rpl17 – Large ribosomal subunit protein uL22, Oreochromis niloticus [A0A669CNB3]

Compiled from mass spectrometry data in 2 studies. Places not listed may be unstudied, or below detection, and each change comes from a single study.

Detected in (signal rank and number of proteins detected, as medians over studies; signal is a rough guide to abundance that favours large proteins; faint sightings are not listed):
* sperm; no. 1100 of 2700 (1 study)
* kidney; no. 780 of 1100 (1 study)

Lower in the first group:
* 32 °C vs 28 °C for 120 days [sperm of adult male Nile tilapia]: 2.1x (n=6)